# Proteins co-purifying with Strep-tagged LGP2 in human HEK293 cells

LGP2 (encoded by DHX58) is one of the RIG-I-like receptors, cytoplasmic RNA helicases that sense viral RNA and shape the type I interferon response. It lacks the signalling domains of RIG-I and MDA5 and instead modulates their activity. Here Strep-tagged LGP2 was expressed in human HEK293 cells and purified by affinity, and the co-purifying proteins were compared with those from a Strep-tagged mCherry control purified the same way.

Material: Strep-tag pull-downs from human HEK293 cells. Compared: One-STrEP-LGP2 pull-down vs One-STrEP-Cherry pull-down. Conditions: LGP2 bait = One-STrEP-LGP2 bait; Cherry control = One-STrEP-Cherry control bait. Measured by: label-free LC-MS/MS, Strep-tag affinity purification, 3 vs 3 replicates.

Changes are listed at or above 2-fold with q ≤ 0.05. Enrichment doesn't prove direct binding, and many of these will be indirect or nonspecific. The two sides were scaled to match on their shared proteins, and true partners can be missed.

Of 501 proteins compared, 237 were enriched.

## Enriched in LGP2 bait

| Gene name | Protein | Fold change | Consistent replicates |
| --- | --- | --- | --- |
| DHX9 | ATP-dependent RNA helicase A | 49x | 3/3 |
| HNRNPUL1 | Heterogeneous nuclear ribonucleoprotein U-like protein 1 | 31x | 3/3 |
| ILF2 | Interleukin enhancer-binding factor 2 | 8.3x | 3/3 |
| RPL7A | Large ribosomal subunit protein eL8 | 7.5x | 3/3 |
| DDX17 | Probable ATP-dependent RNA helicase DDX17 | 6.3x | 3/3 |
| BCKDK | Branched-chain alpha-ketoacid dehydrogenase kinase | 4.8x | 3/3 |
| DDX5 | Probable ATP-dependent RNA helicase DDX5 | 4.1x | 3/3 |
| HNRNPK | Heterogeneous nuclear ribonucleoprotein K | 4.1x | 3/3 |
| IGF2BP1 | Insulin-like growth factor 2 mRNA-binding protein 1 | 4x | 3/3 |
| RPL6 | Large ribosomal subunit protein eL6 | 4x | 3/3 |
| ERH | Enhancer of rudimentary homolog | 3.9x | 3/3 |
| RPL21 | Large ribosomal subunit protein eL21 | 3.9x | 3/3 |
| ARHGDIA | Rho GDP-dissociation inhibitor 1 | 3.8x | 3/3 |
| SUPT16H | FACT complex subunit SPT16 | 3.8x | 3/3 |
| G3BP1 | Ras GTPase-activating protein-binding protein 1 | 3.8x | 3/3 |
| DARS1 | Aspartate--tRNA ligase, cytoplasmic | 3.6x | 3/3 |
| RPS3 | Small ribosomal subunit protein uS3 | 3.6x | 3/3 |
| AKAP8L | A-kinase anchor protein 8-like | 3.6x | 3/3 |
| HNRNPM | Heterogeneous nuclear ribonucleoprotein M | 3.4x | 3/3 |
| ILF3 | Interleukin enhancer-binding factor 3 | 3.2x | 3/3 |
| STRAP | Serine-threonine kinase receptor-associated protein | 3.2x | 3/3 |
| RTCB | RNA-splicing ligase RtcB homolog | 3.2x | 3/3 |
| RPL26L1 | Ribosomal protein uL24-like | 3.2x | 3/3 |
| RPS8 | Small ribosomal subunit protein eS8 | 3.1x | 3/3 |
| XRCC5 | X-ray repair cross-complementing protein 5 | 3x | 3/3 |
| RPS16 | Small ribosomal subunit protein uS9 | 3x | 3/3 |
| SRSF2 | Serine/arginine-rich splicing factor 2 | 2.9x | 3/3 |
| RPL15 | Large ribosomal subunit protein eL15 | 2.8x | 3/3 |
| RPL10A | Large ribosomal subunit protein uL1 | 2.8x | 3/3 |
| RPS13 | Small ribosomal subunit protein uS15 | 2.8x | 3/3 |
| BCKDHA | 2-oxoisovalerate dehydrogenase subunit alpha, mitochondrial | 2.8x | 3/3 |
| SLC25A4 | ADP/ATP translocase 1 | 2.6x | 3/3 |
| RPL24 | Large ribosomal subunit protein eL24 | 2.6x | 3/3 |
| RPL36 | Large ribosomal subunit protein eL36 | 2.6x | 3/3 |
| RPL27 | Large ribosomal subunit protein eL27 | 2.6x | 3/3 |
| RPL13 | Large ribosomal subunit protein eL13 | 2.5x | 3/3 |
| RPS18 | Small ribosomal subunit protein uS13 | 2.5x | 3/3 |
| RPL18 | Large ribosomal subunit protein eL18 | 2.5x | 3/3 |
| RPS19 | Small ribosomal subunit protein eS19 | 2.5x | 3/3 |
| RPS4X | Small ribosomal subunit protein eS4, X isoform | 2.5x | 3/3 |
| RPL13A | Large ribosomal subunit protein uL13 | 2.4x | 3/3 |
| RPL23A | Large ribosomal subunit protein uL23 | 2.4x | 3/3 |
| RPL35 | Large ribosomal subunit protein uL29 | 2.3x | 3/3 |
| RPL17 | Large ribosomal subunit protein uL22 | 2.3x | 3/3 |
| HSP90AB1 | Heat shock protein HSP 90-beta | 2.2x | 3/3 |
| RPL19 | Large ribosomal subunit protein eL19 | 2.2x | 3/3 |
| EIF2S3 | Eukaryotic translation initiation factor 2 subunit 3 | 2.1x | 3/3 |
| CHTOP | Chromatin target of PRMT1 protein | 2.1x | 3/3 |
| RPLP0 | Large ribosomal subunit protein uL10 | 2.1x | 3/3 |
| RPL4 | Large ribosomal subunit protein uL4 | 2.1x | 3/3 |
| PABPC1 | Polyadenylate-binding protein 1 | 2x | 3/3 |

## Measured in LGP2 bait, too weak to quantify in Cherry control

| Gene name | Protein | Replicates detected |
| --- | --- | --- |
| DHX58 | ATP-dependent RNA helicase DHX58 | 3/3 |
| CLASP2 | CLIP-associating protein 2 | 3/3 |
| PRKRA | Interferon-inducible double-stranded RNA-dependent protein kinase activator A | 3/3 |
| SNRNP200 | U5 small nuclear ribonucleoprotein 200 kDa helicase | 3/3 |
| RPL7L1 | Ribosomal protein uL30-like | 3/3 |
| HAUS6 | HAUS augmin-like complex subunit 6 | 3/3 |
| RPS2 | Small ribosomal subunit protein uS5 | 3/3 |
| CSDE1 | Cold shock domain-containing protein E1 | 3/3 |
| HNRNPR | Heterogeneous nuclear ribonucleoprotein R | 3/3 |
| SRRM2 | Serine/arginine repetitive matrix protein 2 | 3/3 |
| RPL32 | Large ribosomal subunit protein eL32 | 3/3 |
| DHX30 | ATP-dependent RNA helicase DHX30 | 3/3 |
| BMS1 | Ribosome biogenesis protein BMS1 homolog | 3/3 |
| GTF2F1 | General transcription factor IIF subunit 1 | 3/3 |
| C11orf68 | UPF0696 protein C11orf68 | 3/3 |
| CCDC47 | PAT complex subunit CCDC47 | 3/3 |
| IFIT5 | Interferon-induced protein with tetratricopeptide repeats 5 | 3/3 |
| EIF4H | Eukaryotic translation initiation factor 4H | 3/3 |
| KTN1 | Kinectin | 3/3 |
| RPS15A | Small ribosomal subunit protein uS8 | 3/3 |
| DDX6 | Probable ATP-dependent RNA helicase DDX6 | 3/3 |
| RPS7 | Small ribosomal subunit protein eS7 | 3/3 |
| ABCF1 | ATP-binding cassette sub-family F member 1 | 3/3 |
| SRRT | Serrate RNA effector molecule homolog | 3/3 |
| CHLSN | Protein cholesin | 3/3 |
| CLTC | Clathrin heavy chain 1 | 3/3 |
| XRN2 | 5'-3' exoribonuclease 2 | 3/3 |
| ANGEL2 | Protein angel homolog 2 | 3/3 |
| HERC1 | Probable E3 ubiquitin-protein ligase HERC1 | 3/3 |
| MAP4K4 | Mitogen-activated protein kinase kinase kinase kinase 4 | 3/3 |
| ELAC2 | Zinc phosphodiesterase ELAC protein 2 | 3/3 |
| DDX1 | ATP-dependent RNA helicase DDX1 | 3/3 |
| IRS4 | Insulin receptor substrate 4 | 3/3 |
| EXOSC9 | Exosome complex component RRP45 | 3/3 |
| IQGAP1 | Ras GTPase-activating-like protein IQGAP1 | 3/3 |
| GRSF1 | G-rich sequence factor 1 | 3/3 |
| RBM28 | RNA-binding protein 28 | 3/3 |
| HNRNPC | Heterogeneous nuclear ribonucleoproteins C1/C2 | 3/3 |
| SRSF5 | Serine/arginine-rich splicing factor 5 | 3/3 |
| SRPK1 | SRSF protein kinase 1 | 3/3 |
| CDC5L | Cell division cycle 5-like protein | 3/3 |
| LARP1 | La-related protein 1 | 3/3 |
| EBNA1BP2 | Probable rRNA-processing protein EBP2 | 3/3 |
| SRSF6 | Serine/arginine-rich splicing factor 6 | 3/3 |
| RSL1D1 | Ribosomal L1 domain-containing protein 1 | 3/3 |
| YTHDC2 | 3'-5' RNA helicase YTHDC2 | 3/3 |
| SMC1A | Structural maintenance of chromosomes protein 1A | 3/3 |
| CSE1L | Exportin-2 | 3/3 |
| ATAD3A | ATPase family AAA domain-containing protein 3A | 3/3 |
| RPS25 | Small ribosomal subunit protein eS25 | 3/3 |
| RPS15 | Small ribosomal subunit protein uS19 | 3/3 |
| FKBP5 | Peptidyl-prolyl cis-trans isomerase FKBP5 | 3/3 |
| DHX15 | ATP-dependent RNA helicase DHX15 | 3/3 |
| SRSF4 | Serine/arginine-rich splicing factor 4 | 3/3 |
| RPS26 | Small ribosomal subunit protein eS26 | 3/3 |
| PCNA | Proliferating cell nuclear antigen | 3/3 |
| PWP1 | Periodic tryptophan protein 1 homolog | 3/3 |
| PRPF8 | Pre-mRNA-processing-splicing factor 8 | 3/3 |
| HACD3 | Very-long-chain (3R)-3-hydroxyacyl-CoA dehydratase 3 | 3/3 |
| FBL | rRNA 2'-O-methyltransferase fibrillarin | 3/3 |
| MYBBP1A | Myb-binding protein 1A | 3/3 |
| TMPO | Lamina-associated polypeptide 2, isoforms beta/gamma | 3/3 |
| H2BC11 | Histone H2B type 1-J | 3/3 |
| DDX21 | Nucleolar RNA helicase 2 | 3/3 |
| RUVBL1 | RuvB-like 1 | 3/3 |
| USP9X | Ubiquitin carboxyl-terminal hydrolase 9X | 3/3 |
| HIP1 | Huntingtin-interacting protein 1 | 3/3 |
| NCBP1 | Nuclear cap-binding protein subunit 1 | 3/3 |
| MAP4 | Microtubule-associated protein 4 | 3/3 |
| MRPS18B | Small ribosomal subunit protein mS40 | 3/3 |
| SART3 | Spliceosome associated factor 3, U4/U6 recycling protein | 3/3 |
| STAU1 | Double-stranded RNA-binding protein Staufen homolog 1 | 3/3 |
| BRIX1 | Ribosome biogenesis protein BRX1 homolog | 3/3 |
| TSR1 | Pre-rRNA-processing protein TSR1 homolog | 3/3 |
| MRPS17 | Small ribosomal subunit protein uS17m | 3/3 |
| UBR4 | E3 ubiquitin-protein ligase UBR4 | 3/3 |
| NCBP2 | Nuclear cap-binding protein subunit 2 | 3/3 |
| SNRPA | U1 small nuclear ribonucleoprotein A | 3/3 |
| PURB | Transcriptional regulator protein Pur-beta | 3/3 |
| FXR1 | RNA-binding protein FXR1 | 3/3 |
| PGAM5 | Serine/threonine-protein phosphatase PGAM5, mitochondrial | 3/3 |
| EIF6 | Eukaryotic translation initiation factor 6 | 3/3 |
| CEP170 | Centrosomal protein of 170 kDa | 3/3 |
| R3HCC1 | R3H and coiled-coil domain-containing protein 1 | 3/3 |
| AIMP2 | Aminoacyl tRNA synthase complex-interacting multifunctional protein 2 | 3/3 |
| PHB1 | Prohibitin 1 | 3/3 |
| RPS29 | Small ribosomal subunit protein uS14 | 3/3 |
| UBTF | Nucleolar transcription factor 1 | 3/3 |
| NKRF | NF-kappa-B-repressing factor | 3/3 |
| POP1 | Ribonucleases P/MRP protein subunit POP1 | 3/3 |
| SRRM1 | Serine/arginine repetitive matrix protein 1 | 3/3 |
| PHAX | Phosphorylated adapter RNA export protein | 3/3 |
| EXOSC6 | Exosome complex component MTR3 | 3/3 |
| SGPL1 | Sphingosine-1-phosphate lyase 1 | 3/3 |
| SMC4 | Structural maintenance of chromosomes protein 4 | 3/3 |
| TOP1 | DNA topoisomerase 1 | 3/3 |
| EIF3A | Eukaryotic translation initiation factor 3 subunit A | 3/3 |
| METTL16 | RNA N(6)-adenosine-methyltransferase METTL16 | 3/3 |
| STRN3 | Striatin-3 | 3/3 |
| DICER1 | Endoribonuclease Dicer | 3/3 |
| THRAP3 | Thyroid hormone receptor-associated protein 3 | 3/3 |
| RBM4 | RNA-binding protein 4 | 3/3 |
| TECR | Very-long-chain enoyl-CoA reductase | 3/3 |
| EIF4G1 | Eukaryotic translation initiation factor 4 gamma 1 | 3/3 |
| PDCD2 | Programmed cell death protein 2 | 3/3 |
| DDX50 | ATP-dependent RNA helicase DDX50 | 3/3 |
| DHX36 | ATP-dependent DNA/RNA helicase DHX36 | 3/3 |
| TRIM25 | E3 ubiquitin/ISG15 ligase TRIM25 | 3/3 |
| DDX54 | ATP-dependent RNA helicase DDX54 | 3/3 |
| CCAR2 | Cell cycle and apoptosis regulator protein 2 | 3/3 |
| VDAC1 | Non-selective voltage-gated ion channel VDAC1 | 3/3 |
| POLRMT | DNA-directed RNA polymerase, mitochondrial | 3/3 |
| PRMT5 | Protein arginine N-methyltransferase 5 | 3/3 |
| MARS1 | Methionine--tRNA ligase, cytoplasmic | 3/3 |
| UPF1 | Regulator of nonsense transcripts 1 | 3/3 |
| SEC61B | Protein transport protein Sec61 subunit beta | 3/3 |
| EMD | Emerin | 3/3 |
| PUS7L | Pseudouridylate synthase PUS7L | 3/3 |
| FMR1 | Fragile X messenger ribonucleoprotein 1 | 3/3 |
| SMN1 | Survival motor neuron protein | 3/3 |
| MRPL17 | Large ribosomal subunit protein bL17m | 3/3 |
| THUMPD3 | tRNA (guanine(6)-N(2))-methyltransferase THUMP3 | 3/3 |
| XRN1 | 5'-3' exoribonuclease 1 | 3/3 |
| BAG6 | Large proline-rich protein BAG6 | 3/3 |
| DENR | Density-regulated protein | 3/3 |
| MDH1 | Malate dehydrogenase, cytoplasmic | 3/3 |
| PRPF40A | Pre-mRNA-processing factor 40 homolog A | 3/3 |
| SMC3 | Structural maintenance of chromosomes protein 3 | 3/3 |
| ATAD3B | ATPase family AAA domain-containing protein 3B | 3/3 |
| NSUN2 | RNA cytosine C(5)-methyltransferase NSUN2 | 3/3 |
| ZC3HAV1 | Zinc finger CCCH-type antiviral protein 1 | 3/3 |
| HDLBP | Vigilin | 3/3 |
| MOV10 | Helicase MOV-10 | 3/3 |
| IARS1 | Isoleucine--tRNA ligase, cytoplasmic | 3/3 |
| MRPS26 | Small ribosomal subunit protein mS26 | 3/3 |
| DNAJA2 | DnaJ homolog subfamily A member 2 | 3/3 |
| BYSL | Bystin | 3/3 |
| SNRPA1 | U2 small nuclear ribonucleoprotein A' | 3/3 |
| HAX1 | HCLS1-associated protein X-1 | 3/3 |
| KIF2A | Kinesin-like protein KIF2A | 3/3 |
| PRRC2A | Protein PRRC2A | 3/3 |
| DNAJA3 | DnaJ homolog subfamily A member 3, mitochondrial | 3/3 |
| PRPF3 | U4/U6 small nuclear ribonucleoprotein Prp3 | 3/3 |
| TCP1 | T-complex protein 1 subunit alpha | 3/3 |
| EXOSC10 | Exosome complex component 10 | 3/3 |
| DNAJC7 | DnaJ homolog subfamily C member 7 | 3/3 |
| AP3B1 | AP-3 complex subunit beta-1 | 3/3 |
| GPN1 | GPN-loop GTPase 1 | 3/3 |
| MICALL1 | MICAL-like protein 1 | 3/3 |
| HSD17B10 | 3-hydroxyacyl-CoA dehydrogenase type-2 | 3/3 |
| UBR5 | E3 ubiquitin-protein ligase UBR5 | 3/3 |
| MTREX | Exosome RNA helicase MTR4 | 3/3 |
| LRRFIP1 | Leucine-rich repeat flightless-interacting protein 1 | 3/3 |
| HUWE1 | E3 ubiquitin-protein ligase HUWE1 | 3/3 |
| EFTUD2 | 116 kDa U5 small nuclear ribonucleoprotein component | 3/3 |
| DDX24 | ATP-dependent RNA helicase DDX24 | 3/3 |
| ELOB | Elongin-B | 3/3 |
| RNPS1 | RNA-binding protein with serine-rich domain 1 | 3/3 |
| STOML2 | Stomatin-like protein 2, mitochondrial | 3/3 |
| SSR1 | Translocon-associated protein subunit alpha | 3/3 |
| SMC2 | Structural maintenance of chromosomes protein 2 | 3/3 |
| DPM1 | Dolichol-phosphate mannosyltransferase subunit 1 | 3/3 |
| SNRNP70 | U1 small nuclear ribonucleoprotein 70 kDa | 3/3 |
| PRKAR1A | cAMP-dependent protein kinase type I-alpha regulatory subunit | 3/3 |
| NVL | Nuclear valosin-containing protein-like | 3/3 |
| RARS1 | Arginine--tRNA ligase, cytoplasmic | 3/3 |
| FKBP8 | Peptidyl-prolyl cis-trans isomerase FKBP8 | 3/3 |
| RBM34 | RNA-binding protein 34 | 3/3 |
| EIF3E | Eukaryotic translation initiation factor 3 subunit E | 3/3 |
| ATP5PF | ATP synthase peripheral stalk subunit F6, mitochondrial | 3/3 |
| RSL24D1 | Probable ribosome biogenesis protein RLP24 | 3/3 |
| TRMT1L | tRNA (guanine(27)-N(2))-dimethyltransferase | 3/3 |
| CAPZB | F-actin-capping protein subunit beta | 3/3 |
| PRRC2C | Protein PRRC2C | 3/3 |
| TSPYL1 | Testis-specific Y-encoded-like protein 1 | 3/3 |
| CCT4 | T-complex protein 1 subunit delta | 3/3 |
| CPSF6 | Cleavage and polyadenylation specificity factor subunit 6 | 3/3 |
| SRSF11 | Serine/arginine-rich splicing factor 11 | 3/3 |
| ARL6IP4 | ADP-ribosylation factor-like protein 6-interacting protein 4 | 3/3 |
| PPAN | Suppressor of SWI4 1 homolog | 3/3 |
| ASPH | Aspartyl/asparaginyl beta-hydroxylase | 3/3 |
| PRPF19 | Pre-mRNA-processing factor 19 | 3/3 |
| MTDH | Protein LYRIC | 3/3 |
| MYO5A | Unconventional myosin-Va | 3/3 |
| PPIB | Peptidyl-prolyl cis-trans isomerase B | 3/3 |
| MRPS23 | Small ribosomal subunit protein mS23 | 3/3 |

The bait itself and PRKRA, which encodes PACT, the double-stranded RNA-binding activator of PKR, were detected only with LGP2, consistent with a direct LGP2–PACT interaction. Much of the enriched set consists of RNA-binding proteins, including DHX9, ILF2 and ILF3, DDX5 and DDX17, several hnRNPs and many ribosomal proteins. Some of these may co-purify indirectly through shared RNA rather than by binding LGP2 directly.